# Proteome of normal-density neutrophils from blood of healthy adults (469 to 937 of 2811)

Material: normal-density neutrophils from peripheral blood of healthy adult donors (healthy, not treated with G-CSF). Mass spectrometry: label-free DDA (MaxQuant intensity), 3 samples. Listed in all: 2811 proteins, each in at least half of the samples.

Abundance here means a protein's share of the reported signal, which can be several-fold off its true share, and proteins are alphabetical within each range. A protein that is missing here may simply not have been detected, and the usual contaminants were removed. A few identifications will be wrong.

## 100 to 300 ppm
gene	protein_id
AARS1	P49588
ABRACL	Q9P1F3
ACAP2	Q15057
ACO2	Q99798
ACOX1	Q15067
ACTR1A	P61163
ADD1	P35611
ADD3	Q9UEY8
ADGRE5	P48960
ADGRG3	Q86Y34
ADH5	P11766
AGPS	O00116
ALAD	P13716
ALDH16A1	Q8IZ83
ALDH2	P05091
ALDH3B1	P43353
ALYREF	Q86V81
AMPD2	Q01433
ANKRD13A	Q8IZ07
ANKRD44	Q8N8A2
AP1G1	O43747
AP1M1	Q9BXS5
AP2A1	O95782
AP2B1	P63010
APPL1	Q9UKG1
APRT	P07741
ARCN1	P48444
ARF4	P18085
ARF6	P62330
ARFGEF1	Q9Y6D6
ARHGAP4	P98171
ARHGAP9	Q9BRR9
ARHGEF6	Q15052
ARL6IP5	O75915
ASAP1	Q9ULH1
ASL	P04424
ATG3	Q9NT62
ATIC	P31939
ATP11B	Q9Y2G3
ATP13A1	Q9HD20
ATP1A1	P05023
ATP5F1C	P36542
ATP6AP1	Q15904
ATP6V1C1	P21283
ATP6V1E1	P36543
ATP6V1G1	O75348
ATP8A1	Q9Y2Q0
BAX	Q07812
BCAP31	P51572
BLVRA	P53004
BSG	P35613
BUB3	O43684
BZW1	Q7L1Q6
CA4	P22748
CACYBP	Q9HB71
CAMK2G	Q13555
CAPZA2	P47755
CASP1	P29466
CBL	P22681
CCT7	Q99832
CD44	P16070
CD47	Q08722
CDC37	Q16543
CDK1	P06493
CEACAM8	P31997
CKAP4	Q07065
CLC	Q05315
CLEC12A	Q5QGZ9
COMT	P21964
COPB1	P53618
COPB2	P35606
COPG1	Q9Y678
COX4I1	P13073
CPNE2	Q96FN4
CRLF3	Q8IUI8
CSTB	P04080
CTBS	Q01459
CTSD	P07339
CTSZ	Q9UBR2
CYB5R3	P00387
DARS1	P14868
DBI	P07108
DDB1	Q16531
DDOST	P39656
DDT/DDTL	P30046
DDX1	Q92499
DDX3X	O00571
DEF6	Q9H4E7
DEK	P35659
DHRS7	Q9Y394
DHX9	Q08211
DLD	P09622
DNAJA2	O60884
DNM1L	O00429
DNMT1	P26358
DPP3	Q9NY33
DPP7	Q9UHL4
DPYSL2	Q16555
EEF1D	P29692
EFTUD2	Q15029
EIF2S1	P05198
EIF3A	Q14152
EIF3B	P55884
EIF3C/EIF3CL	Q99613
EIF3E	P60228
EIF4A3	P38919
EIF5A/EIF5AL1	P63241
EML4	Q9HC35
EPB41	P11171
EPRS1	P07814
ERAP1	Q9NZ08
ERP44	Q9BS26
ESD	P10768
ETHE1	O95571
EWSR1	Q01844
FABP5	Q01469
FCAR	P24071
FEN1	P39748
FGD3	Q5JSP0
FKBP15	Q5T1M5
FNBP1	Q96RU3
FUBP1	Q96AE4
FUS	P35637
GARS1	P41250
GIT2	Q14161
GLG1	Q92896
GLOD4	Q9HC38
GMIP	Q9P107
GNA13	Q14344
GNAI3	P08754
GNAQ	P50148
GNAS	P63092
GNPDA1	P46926
GNS	P15586
GOT1	P17174
GPD2	P43304
GRK6	P43250
GSS	P48637
GSTM1	P09488
H1-0	P07305
HADH	Q16836
HADHB	P55084
HAGH	Q16775
HEXA	P06865
HEXB	P07686
HINT1	P49773
HK1	P19367
HMGA1	P17096
HNRNPAB	Q99729
HNRNPF	P52597
HNRNPH1	P31943
HNRNPH2	P55795
HNRNPH3	P31942
HNRNPR	O43390
HNRNPUL1	Q9BUJ2
HNRNPUL2	Q1KMD3
HSD17B12	Q53GQ0
HSD17B4	P51659
HSPA6/HSPA7	P17066
HVCN1	Q96D96
IFI16	Q16666
IGHG1	P01857
IGKC	P01834
IL16	Q14005
ILF2	Q12905
ILK	Q13418
IMPA1	P29218
IMPDH2	P12268
IRAG2	Q12912
IST1	P53990
ITGAL	P20701
ITGAX	P20702
ITPRIP	Q8IWB1
KCNAB2	Q13303
KCTD12	Q96CX2
KHSRP	Q92945
KIF5B	P33176
LARS1	Q9P2J5
LGALS1	P09382
LILRA3	Q8N6C8
LILRB2	Q8N423
LIMS1	P48059
LMAN1	P49257
LMAN2	Q12907
LRG1	P02750
LYPLA1	O75608
MAGOH/MAGOHB	P61326
MAP2K2	P36507
MAP2K3	P46734
MAPK15	Q8TD08
MAPRE1	Q15691
MBOAT7	Q96N66
MIF	P14174
MOB3A	Q96BX8
MT-CO2	P00403
MTHFD1	P11586
MTPN	P58546
MYADM	Q96S97
MYL1/MYL3	P05976
NADK	O95544
NARS1	O43776
NCKAP1L	P55160
NCL	P19338
NFKB1	P19838
NHERF1	O14745
NIPSNAP3A	Q9UFN0
NIT2	Q9NQR4
NMI	Q13287
NNT	Q13423
NONO	Q15233
NPC2	P61916
NPM1	P06748
NQO2	P16083
NUCB1	Q02818
NUMA1	Q14980
OSBPL8	Q9BZF1
OSCAR	Q8IYS5
OXSR1	O95747
PA2G4	Q9UQ80
PABPC1	P11940
PACSIN2	Q9UNF0
PAFAH1B1	P43034
PAICS	P22234
PAK2	Q13177
PARVG	Q9HBI0
PCMT1	P22061
PDCD10	Q9BUL8
PFKFB2	O60825
PGLS	O95336
PHB1	P35232
PHB2	Q99623
PICALM	Q13492
PIK3CD	O00329
PIK3R1	P27986
PLAUR	Q03405
PLEKHO2	Q8TD55
PLP2	Q04941
PLSCR1	O15162
PLXNC1	O60486
PML	P29590
PPA1	Q15181
PPP1CB	P62140
PPP1R12A	O14974
PPP1R7	Q15435
PPP2CA/PPP2CB	P67775
PPP2R5A	Q15172
PRDX2	P32119
PREP	P48147
PRKACA	P17612
PRKAR2A	P13861
PRKCB	P05771
PRPF8	Q6P2Q9
PRSS57	Q6UWY2
PSMA1	P25786
PSMA2	P25787
PSMA3	P25788
PSMA5	P28066
PSMB1	P20618
PSMB2	P49721
PSMB8	P28062
PSMC2	P35998
PSMC5	P62195
PSMC6	P62333
PSMD11	O00231
PSMD12	O00232
PSMD13	Q9UNM6
PSMD2	Q13200
PSMD3	O43242
PSMD6	Q15008
PSME2	Q9UL46
PSTPIP1	O43586
PTBP1	P26599
PTGES3	Q15185
PXN	P49023
QPCT	Q16769
RAB10	P61026
RAB18	Q9NP72
RAB32	Q13637
RAB35	Q15286
RAB44	Q7Z6P3
RAB6A/RAB6B	P20340
RAB8A	P61006
RACK1	P63244
RANBP1	P43487
RAP1A	P62834
RAP2B	P61225
RAP2C	Q9Y3L5
RARS1	P54136
RASAL3	Q86YV0
RASGRP2	Q7LDG7
RASSF2	P50749
RBBP4	Q09028
RCC2	Q9P258
RCSD1	Q6JBY9
RIPOR2	Q9Y4F9
RNASET2	O00584
RP2	O75695
RPL15	P61313
RPL4	P36578
RPL6	Q02878
RPLP2	P05387
RPS13	P62277
RPS2	P15880
RPS3	P23396
RPS3A	P61247
RPS6KA1	Q15418
RPS8	P62241
RPSA	P08865
RSU1	Q15404
RTCB	Q9Y3I0
SACM1L	Q9NTJ5
SAR1A	Q9NR31
SART3	Q15020
SCP2	P22307
SEC11A	P67812
SEC31A	O94979
SEPTIN5	Q99719
SEPTIN6	Q14141
SEPTIN9	Q9UHD8
SERPINB8	P50452
SF3B1	O75533
SIGLEC5	O15389
SKAP2	O75563
SLC25A11	Q02978
SLC25A24	Q6NUK1
SLC25A3	Q00325
SLC44A2	Q8IWA5
SLK	Q9H2G2
SMC1A	Q14683
SNAP23	O00161
SND1	Q7KZF4
SNRNP200	O75643
SNRPB/SNRPN	P14678
SNRPD2	P62316
SNX1	Q13596
SNX3	O60493
SORL1	Q92673
SPCS1	Q9Y6A9
SRI	P30626
SRSF2	Q01130
SRSF3	P84103
SRSF7	Q16629
SSB	P05455
SSR4	P51571
ST13/ST13P5/ST13P4	P50502
STAT2	P52630
STAT5B	P51692
STIP1	P31948
STK38	Q15208
STMN1	P16949
STT3B	Q8TCJ2
SUMO2/SUMO4/SUMO3	P61956
SURF4	O15260
SVIL	O95425
SYNCRIP	O60506
SYPL1	Q16563
TARS1	P26639
TCP1	P17987
TES	Q9UGI8
TF	P02787
THEMIS2	Q5TEJ8
TKFC	Q3LXA3
TMEM30A	Q9NV96
TMOD3	Q9NYL9
TMPO	P42167
TMX1	Q9H3N1
TMX4	Q9H1E5
TNFAIP8	O95379
TNPO1	Q92973
TNPO3	Q9Y5L0
TOM1	O60784
TOP1	P11387
TOP2A	P11388
TOP2B	Q02880
TOR1AIP1	Q5JTV8
TPD52L2	O43399
TPT1	P13693
TRIM25	Q14258
TSPO	P30536
TSTD1	Q8NFU3
TTLL12	Q14166
TUBA4A	P68366
TUFM	P49411
TXNRD1	Q16881
TYMP	P19971
U2AF2	P26368
UBA6	A0AVT1
UBE2I	P63279
UBE2L3	P68036
UBE2V2	Q15819
UQCRC1	P31930
UQCRC2	P22695
USO1	O60763
USP15	Q9Y4E8
USP5	P45974
USP9X	Q93008
VAMP8	Q9BV40
VARS1	P26640
VDAC1	P21796
VDAC2	P45880
VDAC3	Q9Y277
VNN1	O95497
VPS26A	O75436
VPS4B	O75351
WAS	P42768
WASHC5	Q12768
WDFY1	Q8IWB7
YARS1	P54577

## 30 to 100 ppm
gene	accession
ADAM10	O14672
ADSL	P30566
AGA	P20933
ARHGEF2	Q92974
ATP5PO	P48047
ATP6V0A1	Q93050
CEACAM6	P40199
CYBA	P13498
DHX15	O43143
DYNC1LI1	Q9Y6G9
ECHS1	P30084
EEF1B2	P24534
ELOB	Q15370
EML2	O95834
ERLIN2	O94905
EVI2B	P34910
FAH	P16930
GCLM	P48507
GFUS	Q13630
H1-4	P10412
HDHD2	Q9H0R4
HLA-A	P04439
HSPA9	P38646
IARS1	P41252
KHDRBS1	Q07666
LAMTOR3	Q9UHA4
LAMTOR5	O43504
MCU	Q8NE86
MOGS	Q13724
MSRA	Q9UJ68
MYO9B	Q13459
NCLN	Q969V3
OLA1	Q9NTK5
PDCD6	O75340
PIP4K2A	P48426
PPA2	Q9H2U2
PPP6R1	Q9UPN7
PSMD5	Q16401
PSTPIP2	Q9H939
QARS1	P47897
REEP5	Q00765
RGS14	O43566
ROCK2	O75116
RPL7	P18124
RPS14	P62263
RPS7	P62081
SEC13	P55735
SF3B3	Q15393
SRP14	P37108
SRP9	P49458
STAG2	Q8N3U4
STEAP4	Q687X5
TBCA	O75347
TBXAS1	P24557
TMED5	Q9Y3A6
TSNAX	Q99598
UBE2D2/UBE2D3	P62837
UBE2M	P61081
UBR4	Q5T4S7
UCHL3	P15374
WIPF1	O43516